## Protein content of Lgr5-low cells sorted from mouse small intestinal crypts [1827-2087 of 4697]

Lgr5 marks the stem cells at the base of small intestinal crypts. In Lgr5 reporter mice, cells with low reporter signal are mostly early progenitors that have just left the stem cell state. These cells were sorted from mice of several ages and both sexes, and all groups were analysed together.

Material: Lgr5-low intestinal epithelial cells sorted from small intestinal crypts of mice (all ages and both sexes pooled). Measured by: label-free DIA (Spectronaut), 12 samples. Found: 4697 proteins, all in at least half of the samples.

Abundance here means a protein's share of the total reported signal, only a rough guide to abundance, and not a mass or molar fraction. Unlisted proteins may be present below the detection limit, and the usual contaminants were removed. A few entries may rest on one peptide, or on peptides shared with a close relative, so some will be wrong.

| Rank | Symbol | Protein name | Share (ppm) | Found in |
| --- | --- | --- | --- | --- |
| 1827 | Thop1 | Thimet oligopeptidase | 62 | 12/12 |
| 1828 | Dnajc8 | DnaJ homolog subfamily C member 8 | 62 | 12/12 |
| 1829 | Nudcd2 | NudC domain-containing protein 2 | 62 | 12/12 |
| 1830 | Rgn | Regucalcin | 62 | 12/12 |
| 1831 | Nadk2 | NAD kinase 2, mitochondrial | 61 | 12/12 |
| 1832 | Cyth2 | Cytohesin-2 | 61 | 12/12 |
| 1833 | Lmcd1 | LIM and cysteine-rich domains protein 1 | 61 | 12/12 |
| 1834 | Baiap2l1 | BAR/IMD domain-containing adapter protein 2-like 1 | 61 | 12/12 |
| 1835 | Acad10 | Acyl-CoA dehydrogenase family member 10 | 61 | 12/12 |
| 1836 | Gmfb | Glia maturation factor beta | 61 | 12/12 |
| 1837 | Psip1 | PC4 and SFRS1-interacting protein | 61 | 12/12 |
| 1838 | Ctsh | Pro-cathepsin H | 61 | 12/12 |
| 1839 | Nudt19 | Acyl-coenzyme A diphosphatase NUDT19 | 61 | 12/12 |
| 1840 | Ndufa7 | NADH dehydrogenase [ubiquinone] 1 alpha subcomplex subunit 7 | 61 | 12/12 |
| 1841 | Cfdp1 | Craniofacial development protein 1 | 61 | 12/12 |
| 1842 | Sec61g | Protein transport protein Sec61 subunit gamma | 61 | 12/12 |
| 1843 | Sephs2 | Selenide, water dikinase 2 | 61 | 12/12 |
| 1844 | Tsfm | Elongation factor Ts, mitochondrial | 61 | 12/12 |
| 1845 | Umps | Uridine 5'-monophosphate synthase | 61 | 12/12 |
| 1846 | Lgals3 | Galectin-3 | 61 | 12/12 |
| 1847 | Amacr | Alpha-methylacyl-CoA racemase | 61 | 12/12 |
| 1848 | Hdgfl2 | Hepatoma-derived growth factor-related protein 2 | 61 | 12/12 |
| 1849 | Csk | Tyrosine-protein kinase CSK | 60 | 12/12 |
| 1850 | Chpt1 | Cholinephosphotransferase 1 | 60 | 12/12 |
| 1851 | Lgals3bp | Galectin-3-binding protein | 60 | 12/12 |
| 1852 | Lig1 | DNA ligase 1 | 60 | 12/12 |
| 1853 | Napg | Gamma-soluble NSF attachment protein | 60 | 12/12 |
| 1854 | Pc | Pyruvate carboxylase, mitochondrial | 60 | 12/12 |
| 1855 | Mrto4 | mRNA turnover protein 4 homolog | 60 | 12/12 |
| 1856 | Tmem214 | Transmembrane protein 214 | 60 | 12/12 |
| 1857 | Pold2 | DNA polymerase delta subunit 2 | 60 | 12/12 |
| 1858 | Tmem11 | Transmembrane protein 11, mitochondrial | 60 | 12/12 |
| 1859 | Tmed5 | Transmembrane emp24 domain-containing protein 5 | 60 | 12/12 |
| 1860 | Pdk3 | [Pyruvate dehydrogenase (acetyl-transferring)] kinase isozyme 3, mitochondrial | 60 | 12/12 |
| 1861 | Snx12 | Sorting nexin-12 | 60 | 12/12 |
| 1862 | Slc1a5 | Neutral amino acid transporter B(0) | 60 | 12/12 |
| 1863 | Pin4 | Peptidyl-prolyl cis-trans isomerase NIMA-interacting 4 | 60 | 12/12 |
| 1864 | Galnt4 | Polypeptide N-acetylgalactosaminyltransferase 4 | 60 | 12/12 |
| 1865 | Mrps22 | Small ribosomal subunit protein mS22 | 60 | 12/12 |
| 1866 | Ppp4c | Serine/threonine-protein phosphatase 4 catalytic subunit | 60 | 12/12 |
| 1867 | Hnrnpul1 | Heterogeneous nuclear ribonucleoprotein U-like protein 1 | 60 | 12/12 |
| 1868 | S100a6 | Protein S100-A6 | 60 | 12/12 |
| 1869 | Irgm1 | Immunity-related GTPase family M protein 1 | 60 | 12/12 |
| 1870 | Phpt1 | 14 kDa phosphohistidine phosphatase | 60 | 12/12 |
| 1871 | Prkaca | cAMP-dependent protein kinase catalytic subunit alpha | 60 | 12/12 |
| 1872 | Ppih | Peptidyl-prolyl cis-trans isomerase H | 60 | 12/12 |
| 1873 | Psat1 | Phosphoserine aminotransferase | 59 | 12/12 |
| 1874 | Vps25 | Vacuolar protein-sorting-associated protein 25 | 59 | 12/12 |
| 1875 | Txn2 | Thioredoxin, mitochondrial | 59 | 12/12 |
| 1876 | Comtd1 | Catechol O-methyltransferase domain-containing protein 1 | 59 | 12/12 |
| 1877 | Myh11 | Myosin-11 | 59 | 12/12 |
| 1878 | Ubac2 | Ubiquitin-associated domain-containing protein 2 | 59 | 12/12 |
| 1879 | Pgm1 | Phosphoglucomutase-1 | 59 | 12/12 |
| 1880 | Atp6v1h | V-type proton ATPase subunit H | 59 | 12/12 |
| 1881 | Dnajc11 | DnaJ homolog subfamily C member 11 | 59 | 12/12 |
| 1882 | Map2k2 | Dual specificity mitogen-activated protein kinase kinase 2 | 59 | 12/12 |
| 1883 | Tppp3 | Tubulin polymerization-promoting protein family member 3 | 59 | 12/12 |
| 1884 | Ipo9 | Importin-9 | 59 | 12/12 |
| 1885 | Dctn1 | Dynactin subunit 1 | 59 | 12/12 |
| 1886 | Eny2 | Transcription and mRNA export factor ENY2 | 59 | 12/12 |
| 1887 | Tapbp | Tapasin | 59 | 12/12 |
| 1888 | Bak1 | Bcl-2 homologous antagonist/killer | 59 | 12/12 |
| 1889 | Wbp11 | WW domain-binding protein 11 | 59 | 12/12 |
| 1890 | Abca8a/Abca9 | ABC-type organic anion transporter ABCA8A | 59 | 12/12 |
| 1891 | Atp5mj | ATP synthase F(0) complex subunit j, mitochondrial | 59 | 12/12 |
| 1892 | Paics | Bifunctional phosphoribosylaminoimidazole carboxylase/phosphoribosylaminoimidazole succinocarboxamide synthetase | 59 | 12/12 |
| 1893 | Arfgap2 | ADP-ribosylation factor GTPase-activating protein 2 | 59 | 12/12 |
| 1894 | Srpk1 | SRSF protein kinase 1 | 59 | 12/12 |
| 1895 | Supv3l1 | ATP-dependent RNA helicase SUPV3L1, mitochondrial | 59 | 12/12 |
| 1896 | Chid1 | Chitinase domain-containing protein 1 | 59 | 12/12 |
| 1897 | Gclc | Glutamate--cysteine ligase catalytic subunit | 59 | 12/12 |
| 1898 | Pfdn1 | Prefoldin subunit 1 | 59 | 12/12 |
| 1899 | Habp2 | Factor VII-activating protease | 59 | 12/12 |
| 1900 | Crot | Peroxisomal carnitine O-octanoyltransferase | 59 | 12/12 |
| 1901 | Sec11c | Signal peptidase complex catalytic subunit SEC11C | 59 | 12/12 |
| 1902 | Septin11 | Septin-11 | 59 | 12/12 |
| 1903 | Trappc3 | Trafficking protein particle complex subunit 3 | 59 | 12/12 |
| 1904 | Trnt1 | CCA tRNA nucleotidyltransferase 1, mitochondrial | 59 | 12/12 |
| 1905 | Scyl2 | SCY1-like protein 2 | 58 | 12/12 |
| 1906 | Mrpl44 | Large ribosomal subunit protein mL44 | 58 | 12/12 |
| 1907 | Baz1b | Tyrosine-protein kinase BAZ1B | 58 | 12/12 |
| 1908 | Elapor1 | Endosome/lysosome-associated apoptosis and autophagy regulator 1 | 58 | 12/12 |
| 1909 | Dhcr7 | 7-dehydrocholesterol reductase | 58 | 12/12 |
| 1910 | Tmem19 | Transmembrane protein 19 | 58 | 12/12 |
| 1911 | Rabac1 | Prenylated Rab acceptor protein 1 | 58 | 12/12 |
| 1912 | Cox7a1 | Cytochrome c oxidase subunit 7A1, mitochondrial | 58 | 12/12 |
| 1913 | Sphk2 | Sphingosine kinase 2 | 58 | 12/12 |
| 1914 | Cul1 | Cullin-1 | 58 | 12/12 |
| 1915 | Cpped1 | Serine/threonine-protein phosphatase CPPED1 | 58 | 12/12 |
| 1916 | Pbdc1 | Protein PBDC1 | 58 | 12/12 |
| 1917 | Chmp1b1 | Charged multivesicular body protein 1B1 | 58 | 12/12 |
| 1918 | Snap29 | Synaptosomal-associated protein 29 | 58 | 12/12 |
| 1919 | Lin7c | Protein lin-7 homolog C | 58 | 12/12 |
| 1920 | Dmbt1 | Scavenger receptor cysteine-rich domain-containing protein DMBT1 | 58 | 12/12 |
| 1921 | Osgep | tRNA N6-adenosine threonylcarbamoyltransferase | 58 | 12/12 |
| 1922 | Micu2 | Calcium uptake protein 2, mitochondrial | 58 | 12/12 |
| 1923 | Cyp2c55 | Cytochrome P450 2C55 | 58 | 12/12 |
| 1924 | Tmx2 | Thioredoxin-related transmembrane protein 2 | 58 | 12/12 |
| 1925 | G3bp2 | Ras GTPase-activating protein-binding protein 2 | 58 | 12/12 |
| 1926 | Kpna3 | Importin subunit alpha-4 | 57 | 12/12 |
| 1927 | Pdhx | Pyruvate dehydrogenase protein X component, mitochondrial | 57 | 12/12 |
| 1928 | Lsm12 | Protein LSM12 | 57 | 12/12 |
| 1929 | Mia2 | Melanoma inhibitory activity protein 2 | 57 | 12/12 |
| 1930 | Smpd3 | Sphingomyelin phosphodiesterase 3 | 57 | 12/12 |
| 1931 | Igbp1 | Immunoglobulin-binding protein 1 | 57 | 12/12 |
| 1932 | Nup155 | Nuclear pore complex protein Nup155 | 57 | 12/12 |
| 1933 | Sult2b1 | Sulfotransferase 2B1 | 57 | 12/12 |
| 1934 | Fam136a | Protein FAM136A | 57 | 12/12 |
| 1935 | Lxn | Latexin | 57 | 12/12 |
| 1936 | Mrpl24 | Large ribosomal subunit protein uL24m | 57 | 12/12 |
| 1937 | Acss2 | Acetyl-coenzyme A synthetase, cytoplasmic | 57 | 12/12 |
| 1938 | Tor1aip2 | Torsin-1A-interacting protein 2 | 57 | 12/12 |
| 1939 | Rhog | Rho-related GTP-binding protein RhoG | 57 | 12/12 |
| 1940 | Septin2 | Septin-2 | 57 | 12/12 |
| 1941 | Pnpt1 | Polyribonucleotide nucleotidyltransferase 1, mitochondrial | 57 | 12/12 |
| 1942 | Enoph1 | Enolase-phosphatase E1 | 57 | 12/12 |
| 1943 | Wdr77 | Methylosome protein WDR77 | 57 | 12/12 |
| 1944 | Tff3 | Trefoil factor 3 | 57 | 12/12 |
| 1945 | Prr15 | Proline-rich protein 15 | 57 | 12/12 |
| 1946 | B4galt5 | Beta-1,4-galactosyltransferase 5 | 57 | 12/12 |
| 1947 | Ranbp3 | Ran-binding protein 3 | 57 | 12/12 |
| 1948 | Mrpl58 | Large ribosomal subunit protein mL62 | 57 | 12/12 |
| 1949 | Mrpl27 | Large ribosomal subunit protein bL27m | 57 | 12/12 |
| 1950 | Ppp4r3a | Serine/threonine-protein phosphatase 4 regulatory subunit 3A | 57 | 12/12 |
| 1951 | Ada | Adenosine deaminase | 57 | 12/12 |
| 1952 | Lamtor1 | Ragulator complex protein LAMTOR1 | 57 | 12/12 |
| 1953 | Igf2bp2 | Insulin-like growth factor 2 mRNA-binding protein 2 | 57 | 12/12 |
| 1954 | Prps2 | Ribose-phosphate pyrophosphokinase 2 | 57 | 12/12 |
| 1955 | Myo18a | Unconventional myosin-XVIIIa | 57 | 12/12 |
| 1956 | Rnps1 | RNA-binding protein with serine-rich domain 1 | 57 | 12/12 |
| 1957 | Mtnd1 | NADH-ubiquinone oxidoreductase chain 1 | 57 | 12/12 |
| 1958 | Dctn3 | Dynactin subunit 3 | 57 | 12/12 |
| 1959 | Vps36 | Vacuolar protein-sorting-associated protein 36 | 57 | 12/12 |
| 1960 | Bola2 | BolA-like protein 2 | 56 | 12/12 |
| 1961 | Rps6ka3 | Ribosomal protein S6 kinase alpha-3 | 56 | 12/12 |
| 1962 | Hexim1 | Protein HEXIM1 | 56 | 12/12 |
| 1963 | Dpf2 | Zinc finger protein ubi-d4 | 56 | 12/12 |
| 1964 | Fam3a | Protein FAM3A | 56 | 12/12 |
| 1965 | Ero1a | ERO1-like protein alpha | 56 | 12/12 |
| 1966 | Usp47 | Ubiquitin carboxyl-terminal hydrolase 47 | 56 | 12/12 |
| 1967 | Golph3l | Golgi phosphoprotein 3-like | 56 | 12/12 |
| 1968 | Pds5b | Sister chromatid cohesion protein PDS5 homolog B | 56 | 12/12 |
| 1969 | Mylk | Myosin light chain kinase, smooth muscle | 56 | 12/12 |
| 1970 | Naxd | ATP-dependent (S)-NAD(P)H-hydrate dehydratase | 56 | 12/12 |
| 1971 | Dis3 | Exosome complex exonuclease RRP44 | 56 | 12/12 |
| 1972 | Cisd3 | CDGSH iron-sulfur domain-containing protein 3, mitochondrial | 56 | 12/12 |
| 1973 | Myo1b | Unconventional myosin-Ib | 56 | 12/12 |
| 1974 | Pcbd2 | Pterin-4-alpha-carbinolamine dehydratase 2 | 56 | 12/12 |
| 1975 | Ppp1r7 | Protein phosphatase 1 regulatory subunit 7 | 56 | 12/12 |
| 1976 | Syne2 | Nesprin-2 | 56 | 12/12 |
| 1977 | Auh | Methylglutaconyl-CoA hydratase, mitochondrial | 56 | 12/12 |
| 1978 | Scrib | Protein scribble homolog | 56 | 12/12 |
| 1979 | Dnm3 | Dynamin-3 | 55 | 12/12 |
| 1980 | Mrpl13 | Large ribosomal subunit protein uL13m | 55 | 12/12 |
| 1981 | Frg1 | Protein FRG1 | 55 | 12/12 |
| 1982 | Copg2 | Coatomer subunit gamma-2 | 55 | 12/12 |
| 1983 | Mrpl46 | Large ribosomal subunit protein mL46 | 55 | 12/12 |
| 1984 | Sephs1 | Selenide, water dikinase 1 | 55 | 12/12 |
| 1985 | Abcf2 | ATP-binding cassette sub-family F member 2 | 55 | 12/12 |
| 1986 | Slc44a1 | Choline transporter-like protein 1 | 55 | 12/12 |
| 1987 | B3gnt3 | N-acetyllactosaminide beta-1,3-N-acetylglucosaminyltransferase 3 | 55 | 12/12 |
| 1988 | Phf5a | PHD finger-like domain-containing protein 5A | 55 | 12/12 |
| 1989 | Gps1 | COP9 signalosome complex subunit 1 | 55 | 12/12 |
| 1990 | Shtn1 | Shootin-1 | 55 | 12/12 |
| 1991 | Syngr2 | Synaptogyrin-2 | 55 | 12/12 |
| 1992 | Treh | Trehalase | 55 | 12/12 |
| 1993 | Rassf6 | Ras association domain-containing protein 6 | 55 | 6/12 |
| 1994 | Pdcd10 | Programmed cell death protein 10 | 55 | 12/12 |
| 1995 | Dctn4 | Dynactin subunit 4 | 55 | 12/12 |
| 1996 | Scarb2 | Lysosome membrane protein 2 | 55 | 12/12 |
| 1997 | Lpcat3 | Lysophospholipid acyltransferase 5 | 55 | 12/12 |
| 1998 | Abcb7 | Iron-sulfur clusters transporter ABCB7, mitochondrial | 55 | 12/12 |
| 1999 | Coq6 | Ubiquinone biosynthesis monooxygenase COQ6, mitochondrial | 54 | 12/12 |
| 2000 | Mtx2 | Metaxin-2 | 54 | 12/12 |
| 2001 | Cstb | Cystatin-B | 54 | 12/12 |
| 2002 | Pigs | GPI-anchor transamidase component PIGS | 54 | 12/12 |
| 2003 | Csrp2 | Cysteine and glycine-rich protein 2 | 54 | 12/12 |
| 2004 | Hagh | Hydroxyacylglutathione hydrolase, mitochondrial | 54 | 12/12 |
| 2005 | Rpa3 | Replication protein A 14 kDa subunit | 54 | 12/12 |
| 2006 | Atp6v1g1 | V-type proton ATPase subunit G 1 | 54 | 12/12 |
| 2007 | Htra2 | Serine protease HTRA2, mitochondrial | 54 | 12/12 |
| 2008 | Gigyf2 | GRB10-interacting GYF protein 2 | 54 | 12/12 |
| 2009 | Ephx1 | Epoxide hydrolase 1 | 54 | 12/12 |
| 2010 | Cnih4 | Protein cornichon homolog 4 | 54 | 12/12 |
| 2011 | Smarcd2 | SWI/SNF-related matrix-associated actin-dependent regulator of chromatin subfamily D member 2 | 54 | 12/12 |
| 2012 | Gatad2a | Transcriptional repressor p66 alpha | 54 | 12/12 |
| 2013 | Stim1 | Stromal interaction molecule 1 | 54 | 12/12 |
| 2014 | H2-DMa | Class II histocompatibility antigen, M alpha chain | 54 | 12/12 |
| 2015 | Amdhd2 | N-acetylglucosamine-6-phosphate deacetylase | 54 | 12/12 |
| 2016 | Nt5c3a | Cytosolic 5'-nucleotidase 3A | 54 | 12/12 |
| 2017 | Cpsf1 | Cleavage and polyadenylation specificity factor subunit 1 | 54 | 12/12 |
| 2018 | Mettl26 | Methyltransferase-like 26 | 54 | 12/12 |
| 2019 | Lamtor5 | Ragulator complex protein LAMTOR5 | 54 | 12/12 |
| 2020 | Rtn4 | Reticulon-4 | 54 | 12/12 |
| 2021 | Csnk1d | Casein kinase I isoform delta | 54 | 12/12 |
| 2022 | Kiaa0319l | Dyslexia-associated protein KIAA0319-like protein | 54 | 12/12 |
| 2023 | Mme | Neprilysin | 54 | 12/12 |
| 2024 | Sh3bgrl2 | SH3 domain-binding glutamic acid-rich-like protein 2 | 53 | 12/12 |
| 2025 | Guca2a | Guanylin | 53 | 12/12 |
| 2026 | Map2k1 | Dual specificity mitogen-activated protein kinase kinase 1 | 53 | 12/12 |
| 2027 | Myo5b | Unconventional myosin-Vb | 53 | 12/12 |
| 2028 | Cnot1 | CCR4-NOT transcription complex subunit 1 | 53 | 12/12 |
| 2029 | Itga3 | Integrin alpha-3 | 53 | 12/12 |
| 2030 | Nckap1 | Nck-associated protein 1 | 53 | 12/12 |
| 2031 | Ctbp2 | C-terminal-binding protein 2 | 53 | 12/12 |
| 2032 | Myo1c | Unconventional myosin-Ic | 53 | 12/12 |
| 2033 | Rfk | Riboflavin kinase | 53 | 12/12 |
| 2034 | Rigi | Antiviral innate immune response receptor RIG-I | 53 | 12/12 |
| 2035 | Ttll12 | Tubulin--tyrosine ligase-like protein 12 | 53 | 12/12 |
| 2036 | Aip | AH receptor-interacting protein | 53 | 12/12 |
| 2037 | Nup50 | Nuclear pore complex protein Nup50 | 53 | 12/12 |
| 2038 | Rae1 | mRNA export factor | 53 | 12/12 |
| 2039 | Synj2bp | Synaptojanin-2-binding protein | 53 | 12/12 |
| 2040 | Tubb3 | Tubulin beta-3 chain | 53 | 12/12 |
| 2041 | Nat10 | RNA cytidine acetyltransferase | 52 | 12/12 |
| 2042 | Camk2b | Calcium/calmodulin-dependent protein kinase type II subunit beta | 52 | 12/12 |
| 2043 | Dlg1 | Disks large homolog 1 | 52 | 12/12 |
| 2044 | Hmgn5 | High mobility group nucleosome-binding domain-containing protein 5 | 52 | 12/12 |
| 2045 | Huwe1 | E3 ubiquitin-protein ligase HUWE1 | 52 | 12/12 |
| 2046 | Ripk3 | Receptor-interacting serine/threonine-protein kinase 3 | 52 | 12/12 |
| 2047 | Mvd | Diphosphomevalonate decarboxylase | 52 | 12/12 |
| 2048 | Prpf4 | U4/U6 small nuclear ribonucleoprotein Prp4 | 52 | 12/12 |
| 2049 | Dap3 | Small ribosomal subunit protein mS29 | 52 | 12/12 |
| 2050 | Cops8 | COP9 signalosome complex subunit 8 | 52 | 12/12 |
| 2051 | Ctps1 | CTP synthase 1 | 52 | 12/12 |
| 2052 | Smarcc1 | SWI/SNF complex subunit SMARCC1 | 52 | 12/12 |
| 2053 | Pih1d1 | PIH1 domain-containing protein 1 | 52 | 12/12 |
| 2054 | Naga | Alpha-N-acetylgalactosaminidase | 52 | 12/12 |
| 2055 | Mcts1 | Malignant T-cell-amplified sequence 1 | 52 | 12/12 |
| 2056 | Eif4ebp1 | Eukaryotic translation initiation factor 4E-binding protein 1 | 52 | 12/12 |
| 2057 | Abhd11 | sn-1-specific diacylglycerol lipase ABHD11 | 52 | 12/12 |
| 2058 | Fip1l1 | Pre-mRNA 3'-end-processing factor FIP1 | 52 | 12/12 |
| 2059 | Wwc2 | Protein WWC2 | 52 | 10/12 |
| 2060 | Nup210 | Nuclear pore membrane glycoprotein 210 | 52 | 12/12 |
| 2061 | Aarsd1 | Alanyl-tRNA editing protein Aarsd1 | 52 | 12/12 |
| 2062 | Mtch1 | Mitochondrial carrier homolog 1 | 52 | 12/12 |
| 2063 | Hdhd2 | Haloacid dehalogenase-like hydrolase domain-containing protein 2 | 52 | 12/12 |
| 2064 | Kif2a | Kinesin-like protein KIF2A | 52 | 12/12 |
| 2065 | Ces1 | Liver carboxylesterase 1 | 52 | 12/12 |
| 2066 | Arl6ip5 | PRA1 family protein 3 | 52 | 12/12 |
| 2067 | Camta2 | Calmodulin-binding transcription activator 2 | 52 | 12/12 |
| 2068 | Luc7l2 | Putative RNA-binding protein Luc7-like 2 | 52 | 12/12 |
| 2069 | Cpe | Carboxypeptidase E | 52 | 12/12 |
| 2070 | Farp1 | FERM, ARHGEF and pleckstrin domain-containing protein 1 | 52 | 12/12 |
| 2071 | Mrps18a | Large ribosomal subunit protein mL66 | 52 | 12/12 |
| 2072 | Timm8b | Mitochondrial import inner membrane translocase subunit Tim8 B | 52 | 12/12 |
| 2073 | Fxr2 | RNA-binding protein FXR2 | 51 | 12/12 |
| 2074 | Grsf1 | G-rich sequence factor 1 | 51 | 12/12 |
| 2075 | Ckap5 | Cytoskeleton-associated protein 5 | 51 | 12/12 |
| 2076 | Tsr1 | Pre-rRNA-processing protein TSR1 homolog | 51 | 12/12 |
| 2077 | Clip1 | CAP-Gly domain-containing linker protein 1 | 51 | 12/12 |
| 2078 | Kdm1a | Lysine-specific histone demethylase 1A | 51 | 12/12 |
| 2079 | Smad2 | Mothers against decapentaplegic homolog 2 | 51 | 12/12 |
| 2080 | Snrpg | Small nuclear ribonucleoprotein G | 51 | 12/12 |
| 2081 | Usp54 | Ubiquitin carboxyl-terminal hydrolase 54 | 51 | 7/12 |
| 2082 | Man1a1 | Mannosyl-oligosaccharide 1,2-alpha-mannosidase IA | 51 | 12/12 |
| 2083 | Rpl37a | Large ribosomal subunit protein eL43 | 51 | 12/12 |
| 2084 | Mrpl14 | Large ribosomal subunit protein uL14m | 51 | 12/12 |
| 2085 | Atg3 | Ubiquitin-like-conjugating enzyme ATG3 | 51 | 12/12 |
| 2086 | Hpcal1 | Hippocalcin-like protein 1 | 51 | 12/12 |
| 2087 | Stub1 | E3 ubiquitin-protein ligase CHIP | 51 | 12/12 |